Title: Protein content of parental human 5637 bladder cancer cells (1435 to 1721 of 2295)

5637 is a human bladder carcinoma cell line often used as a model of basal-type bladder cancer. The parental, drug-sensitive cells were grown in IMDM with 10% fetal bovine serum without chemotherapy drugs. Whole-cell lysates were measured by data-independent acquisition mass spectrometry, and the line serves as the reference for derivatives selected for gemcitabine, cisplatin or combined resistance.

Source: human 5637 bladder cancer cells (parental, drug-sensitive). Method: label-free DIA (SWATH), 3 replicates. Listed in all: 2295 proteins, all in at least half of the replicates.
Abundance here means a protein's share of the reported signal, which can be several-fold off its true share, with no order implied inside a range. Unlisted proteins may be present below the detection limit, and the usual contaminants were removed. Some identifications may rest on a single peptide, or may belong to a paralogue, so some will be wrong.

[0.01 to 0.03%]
- Mth938 domain-containing protein (AAMDC)
- Golgi resident protein GCP60 (ACBD3)
- Peroxisomal acyl-coenzyme A oxidase 1 (ACOX1)
- Alpha-actinin-1 (ACTN1)
- Adenosine kinase (ADK)
- Alkyldihydroxyacetonephosphate synthase, peroxisomal (AGPS)
- Neuroblast differentiation-associated protein AHNAK (AHNAK)
- AH receptor-interacting protein (AIP)
- A-kinase anchor protein 8-like (AKAP8L)
- AP-1 complex subunit mu-1 (AP1M1)
- AP-2 complex subunit sigma (AP2S1)
- Arfaptin-1 (ARFIP1)
- Rho GTPase-activating protein 1 (ARHGAP1)
- Rho guanine nucleotide exchange factor 1 (ARHGEF1)
- Actin-related protein 2/3 complex subunit 1A (ARPC1A)
- Actin-related protein 2/3 complex subunit 1B (ARPC1B)
- Set1/Ash2 histone methyltransferase complex subunit ASH2 (ASH2L)
- Ubiquitin-like modifier-activating enzyme ATG7 (ATG7)
- Sodium/potassium-transporting ATPase subunit alpha-1 (ATP1A1)
- V-type proton ATPase subunit E 1 (ATP6V1E1)
- Ataxin-10 (ATXN10)
- Methylglutaconyl-CoA hydratase, mitochondrial (AUH)
- Caldesmon (CALD1)
- Cullin-associated NEDD8-dissociated protein 1 (CAND1)
- Caspase-3 (CASP3)
- Cell division cycle and apoptosis regulator protein 1 (CCAR1)
- CD2-associated protein (CD2AP)
- CD2 antigen cytoplasmic tail-binding protein 2 (CD2BP2)
- Cell division cycle 5-like protein (CDC5L)
- Centromere protein V (CENPV)
- Cytosolic iron-sulfur assembly component 2B (CIAO2B)
- Cytoskeleton-associated protein 5 (CKAP5)
- Protein canopy homolog 3 (CNPY3)
- Collagen alpha-2(IV) chain (COL4A2)
- Procollagen galactosyltransferase 1 (COLGALT1)
- Coatomer subunit alpha (COPA)
- COP9 signalosome complex subunit 4 (COPS4)
- Coactosin-like protein (COTL1)
- Citrate synthase, mitochondrial (CS)
- Casein kinase I isoform delta (CSNK1D)
- C-terminal-binding protein 1 (CTBP1)
- Cullin-2 (CUL2)
- Cytochrome c (CYCS)
- CYFIP-related Rac1 interactor B (CYRIB)
- Dynactin subunit 1 (DCTN1)
- dCTP pyrophosphatase 1 (DCTPP1)
- Dihydrolipoyl dehydrogenase, mitochondrial (DLD)
- DnaJ homolog subfamily B member 1 (DNAJB1)
- DnaJ homolog subfamily C member 7 (DNAJC7)
- Zinc finger protein ubi-d4 (DPF2)
- Dipeptidyl peptidase 3 (DPP3)
- Delta(3,5)-Delta(2,4)-dienoyl-CoA isomerase, mitochondrial (ECH1)
- Peroxisomal bifunctional enzyme (EHHADH)
- Eukaryotic translation initiation factor 2 subunit 1 (EIF2S1)
- Eukaryotic translation initiation factor 2 subunit 2 (EIF2S2)
- Enolase-phosphatase E1 (ENOPH1)
- Alpha-endosulfine (ENSA)
- Bifunctional glutamate/proline--tRNA ligase (EPRS1)
- Endoplasmic reticulum aminopeptidase 1 (ERAP1)
- Eukaryotic peptide chain release factor subunit 1 (ETF1)
- Exocyst complex component 7 (EXOC7)
- Exosome complex component RRP41 (EXOSC4)
- Peptidyl-prolyl cis-trans isomerase FKBP10 (FKBP10)
- Formin-binding protein 1-like (FNBP1L)
- 1,4-alpha-glucan-branching enzyme (GBE1)
- Guanine deaminase (GDA)
- Guanine nucleotide-binding protein G(I)/G(S)/G(T) subunit beta-2 (GNB2)
- Glucosamine-6-phosphate deaminase 1 (GNPDA1)
- N-acetylglucosamine-6-sulfatase (GNS)
- Aspartate aminotransferase, cytoplasmic (GOT1)
- Histone H1.10 (H1-10)
- Heterogeneous nuclear ribonucleoprotein A3 (HNRNPA3)
- Heterogeneous nuclear ribonucleoprotein H2 (HNRNPH2)
- 3-hydroxyacyl-CoA dehydrogenase type-2 (HSD17B10)
- Protein HTATIP2 (HTATIP2)
- Inositol 1,4,5-triphosphate receptor associated 1 (IRAG1)
- Kinesin-like protein KIF2A (KIF2A)
- La-related protein 4B (LARP4B)
- Leucine--tRNA ligase, cytoplasmic (LARS1)
- LIM domain and actin-binding protein 1 (LIMA1)
- Mediator of RNA polymerase II transcription subunit 1 (MED1)
- Lactadherin (MFGE8)
- Macrophage metalloelastase (MMP12)
- Large ribosomal subunit protein mL39 (MRPL39)
- Small ribosomal subunit protein mS23 (MRPS23)
- mRNA turnover protein 4 homolog (MRTO4)
- Phosphatidylinositol-3,5-bisphosphate 3-phosphatase MTMR14 (MTMR14)
- c-Myc-binding protein (MYCBP)
- Myosin-10 (MYH10)
- Unconventional myosin-Ic (MYO1C)
- N-alpha-acetyltransferase 15, NatA auxiliary subunit (NAA15)
- Nucleus accumbens-associated protein 1 (NACC1)
- NADH dehydrogenase [ubiquinone] iron-sulfur protein 3, mitochondrial (NDUFS3)
- Negative elongation factor A (NELFA)
- MKI67 FHA domain-interacting nucleolar phosphoprotein (NIFK)
- Deaminated glutathione amidase (NIT1)
- Cytosolic Fe-S cluster assembly factor NUBP1 (NUBP1)
- Nucleobindin-1 (NUCB1)
- Nucleobindin-2 (NUCB2)
- NudC domain-containing protein 2 (NUDCD2)
- Diphosphoinositol polyphosphate phosphohydrolase 1 (NUDT3)
- Nuclear pore complex protein Nup88 (NUP88)
- Prolyl 4-hydroxylase subunit alpha-1 (P4HA1)
- Pterin-4-alpha-carbinolamine dehydratase 2 (PCBD2)
- ATP-dependent 6-phosphofructokinase, muscle type (PFKM)
- Phosphoacetylglucosamine mutase (PGM3)
- Phosphorylated adapter RNA export protein (PHAX)
- Pirin (PIR)
- Phosphatidylinositol transfer protein beta isoform (PITPNB)
- Plakophilin-3 (PKP3)
- Pyridoxal phosphate homeostasis protein (PLPBP)
- Plexin-B2 (PLXNB2)
- Phosphomannomutase 2 (PMM2)
- Peptidyl-prolyl cis-trans isomerase H (PPIH)
- Protein phosphatase 1F (PPM1F)
- Protein phosphatase 1 regulatory subunit 14A (PPP1R14A)
- Protein phosphatase 1 regulatory subunit 7 (PPP1R7)
- Serine/threonine-protein phosphatase 2A 65 kDa regulatory subunit A alpha isoform (PPP2R1A)
- Prolyl endopeptidase (PREP)
- cAMP-dependent protein kinase type II-alpha regulatory subunit (PRKAR2A)
- Protein kinase C iota type (PRKCI)
- Ribose-phosphate pyrophosphokinase 1 (PRPS1)
- Proteasome subunit alpha type-5 (PSMA5)
- Prostaglandin E synthase 2 (PTGES2)
- Periodic tryptophan protein 2 homolog (PWP2)
- Glycogen phosphorylase, liver form (PYGL)
- Ras-related protein Rab-21 (RAB21)
- Ras-related protein Rab-2A (RAB2A)
- Rab3 GTPase-activating protein non-catalytic subunit (RAB3GAP2)
- Ras-related C3 botulinum toxin substrate 2 (RAC2)
- mRNA export factor RAE1 (RAE1)
- Rap1 GTPase-GDP dissociation stimulator 1 (RAP1GDS1)
- RNA-binding protein 47 (RBM47)
- Proto-oncogene c-Rel (REL)
- Small ribosomal subunit protein eS21 (RPS21)
- Ribonucleoside-diphosphate reductase large subunit (RRM1)
- Specifically androgen-regulated gene protein (SARG)
- Spliceosome associated factor 3, U4/U6 recycling protein (SART3)
- Lysosome membrane protein 2 (SCARB2)
- Electrogenic aspartate/glutamate antiporter SLC25A13, mitochondrial (SLC25A13)
- Adenosine 3'-phospho 5'-phosphosulfate transporter 1 (SLC35B2)
- STE20-like serine/threonine-protein kinase (SLK)
- Structural maintenance of chromosomes protein 3 (SMC3)
- Survival of motor neuron-related-splicing factor 30 (SMNDC1)
- Sorting nexin-1 (SNX1)
- Sorting nexin-12 (SNX12)
- Sorting nexin-17 (SNX17)
- Sorting nexin-4 (SNX4)
- Transcription factor Sp1 (SP1)
- Microtubule nucleation factor SSNA1 (SSNA1)
- Syntaxin-6 (STX6)
- Transcription elongation factor SPT5 (SUPT5H)
- Threonine--tRNA ligase 1, cytoplasmic (TARS1)
- Treacle protein (TCOF1)
- Transmembrane emp24 domain-containing protein 10 (TMED10)
- Tripartite motif-containing protein 16 (TRIM16)
- E3 ubiquitin/ISG15 ligase TRIM25 (TRIM25)
- Thyroid receptor-interacting protein 6 (TRIP6)
- Translin (TSN)
- Ubiquitin-like modifier-activating enzyme 6 (UBA6)
- Ubiquitin-conjugating enzyme E2 H (UBE2H)
- Ubiquitin carboxyl-terminal hydrolase isozyme L3 (UCHL3)
- UDP-glucose:glycoprotein glucosyltransferase 1 (UGGT1)
- Uridine 5'-monophosphate synthase (UMPS)
- Vesicle-associated membrane protein 8 (VAMP8)
- Non-selective voltage-gated ion channel VDAC2 (VDAC2)
- WD repeat-containing protein 1 (WDR1)
- pre-mRNA 3' end processing protein WDR33 (WDR33)
- WAS/WASL-interacting protein family member 2 (WIPF2)
- Tyrosine--tRNA ligase, cytoplasmic (YARS1)

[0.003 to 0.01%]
- Alpha-2-macroglobulin-like protein 1 (A2ML1)
- Acetyl-CoA carboxylase 1 (ACACA)
- Acetyl-CoA acetyltransferase, mitochondrial (ACAT1)
- 2-aminoethanethiol dioxygenase (ADO)
- Protein AHNAK2 (AHNAK2)
- Alpha-aminoadipic semialdehyde dehydrogenase (ALDH7A1)
- Annexin A3 (ANXA3)
- Annexin A7 (ANXA7)
- AP-3 complex subunit beta-1 (AP3B1)
- RNA helicase aquarius (AQR)
- ATP synthase F(1) complex subunit delta, mitochondrial (ATP5F1D)
- V-type proton ATPase subunit B, brain isoform (ATP6V1B2)
- Bleomycin hydrolase (BLMH)
- Bromodomain-containing protein 4 (BRD4)
- eIF5-mimic protein 1 (BZW2)
- Calpain-1 catalytic subunit (CAPN1)
- Calpain-2 catalytic subunit (CAPN2)
- Caspase-7 (CASP7)
- Carbonyl reductase [NADPH] 3 (CBR3)
- Complement factor H (CFH)
- Tetranectin (CLEC3B)
- Cytosolic non-specific dipeptidase (CNDP2)
- Coilin (COIL)
- Coronin-1B (CORO1B)
- Beta/gamma crystallin domain-containing protein 1 (CRYBG1)
- C-terminal-binding protein 2 (CTBP2)
- CTP synthase 2 (CTPS2)
- Dynactin subunit 6 (DCTN6)
- L-xylulose reductase (DCXR)
- H/ACA ribonucleoprotein complex subunit DKC1 (DKC1)
- DnaJ homolog subfamily C member 9 (DNAJC9)
- Elongation factor 1-alpha 2 (EEF1A2)
- Eukaryotic translation initiation factor 3 subunit G (EIF3G)
- Epithelial splicing regulatory protein 1 (ESRP1)
- FAS-associated factor 1 (FAF1)
- Squalene synthase (FDFT1)
- Glutamate--cysteine ligase regulatory subunit (GCLM)
- PDZ domain-containing protein GIPC1 (GIPC1)
- Mannose-1-phosphate guanylyltransferase catalytic subunit beta (GMPPB)
- Gasdermin-D (GSDMD)
- Gasdermin-E (GSDME)
- Glycogen synthase kinase-3 alpha (GSK3A)
- Gelsolin (GSN)
- Glutathione synthetase (GSS)
- Glutathione S-transferase kappa 1 (GSTK1)
- HEAT repeat-containing protein 1 (HEATR1)
- Huntingtin-interacting protein 1-related protein (HIP1R)
- Hexokinase-1 (HK1)
- HLA class I histocompatibility antigen, alpha chain E (HLA-E)
- Putative heat shock protein HSP 90-alpha A4 (HSP90AA4P)
- Basement membrane-specific heparan sulfate proteoglycan core protein (HSPG2)
- Isoamyl acetate-hydrolyzing esterase 1 homolog (IAH1)
- Isocitrate dehydrogenase [NAD] subunit alpha, mitochondrial (IDH3A)
- U3 small nucleolar ribonucleoprotein protein IMP3 (IMP3)
- Interferon regulatory factor 6 (IRF6)
- Kynureninase (KYNU)
- Laminin subunit alpha-3 (LAMA3)
- Laminin subunit beta-1 (LAMB1)
- LEM domain-containing protein 2 (LEMD2)
- MOB-like protein phocein (MOB4)
- Large ribosomal subunit protein mL49 (MRPL49)
- Metastasis-associated protein MTA2 (MTA2)
- Myb-binding protein 1A (MYBBP1A)
- Unconventional myosin-VI (MYO6)
- Nicotinamide phosphoribosyltransferase (NAMPT)
- RNA cytidine acetyltransferase (NAT10)
- E3 ubiquitin-protein ligase NEDD4-like (NEDD4L)
- Peptide-N(4)-(N-acetyl-beta-glucosaminyl)asparagine amidase (NGLY1)
- Nuclear pore complex protein Nup160 (NUP160)
- OCIA domain-containing protein 1 (OCIAD1)
- Bifunctional 3'-phosphoadenosine 5'-phosphosulfate synthase 1 (PAPSS1)
- Partitioning defective 3 homolog (PARD3)
- Pre-mRNA cleavage complex 2 protein Pcf11 (PCF11)
- Pescadillo homolog (PES1)
- Perilipin-2 (PLIN2)
- Proteolipid protein 2 (PLP2)
- Plastin-1 (PLS1)
- Mitochondrial-processing peptidase subunit alpha (PMPCA)
- Peptidyl-prolyl cis-trans isomerase G (PPIG)
- Peptidyl-prolyl cis-trans isomerase-like 3 (PPIL3)
- 26S proteasome regulatory subunit 4 (PSMC1)
- Glycogen phosphorylase, brain form (PYGB)
- Sulfhydryl oxidase 1 (QSOX1)
- RNA-binding protein 3 (RBM3)
- U3 small nucleolar RNA-interacting protein 2 (RRP9)
- Protein transport protein Sec16A (SEC16A)
- Protein transport protein Sec31A (SEC31A)
- Selenoprotein F (SELENOF)
- Septin-11 (SEPTIN11)
- Septin-8 (SEPTIN8)
- Splicing factor 3B subunit 1 (SF3B1)
- Small glutamine-rich tetratricopeptide repeat-containing protein alpha (SGTA)
- Signal-induced proliferation-associated 1-like protein 3 (SIPA1L3)
- Choline transporter-like protein 1 (SLC44A1)
- SWI/SNF-related matrix-associated actin-dependent regulator of chromatin subfamily A member 4 (SMARCA4)
- Protein-lysine N-trimethyltransferase SMYD5 (SMYD5)
- Synaptosomal-associated protein 29 (SNAP29)
- Gamma-synuclein (SNCG)
- Small nuclear ribonucleoprotein E (SNRPE)
- Sorting nexin-18 (SNX18)
- Sorting nexin-2 (SNX2)
- Sorting nexin-5 (SNX5)
- Kunitz-type protease inhibitor 2 (SPINT2)
- Signal peptide peptidase-like 2A (SPPL2A)
- Proto-oncogene tyrosine-protein kinase Src (SRC)
- Lupus La protein (SSB)
- Syntaxin-binding protein 2 (STXBP2)
- Heat shock protein 75 kDa, mitochondrial (TRAP1)
- Trafficking protein particle complex subunit 3 (TRAPPC3)
- E3 ubiquitin-protein ligase TRIM47 (TRIM47)
- E3 ubiquitin-protein ligase TRIM56 (TRIM56)
- Tubulin beta-2A chain (TUBB2A)
- UBX domain-containing protein 7 (UBXN7)
- Vacuolar protein sorting-associated protein 29 (VPS29)
- Vacuolar protein sorting-associated protein 51 homolog (VPS51)
- YTH domain-containing protein 1 (YTHDC1)
- Zinc finger protein ZPR1 (ZPR1)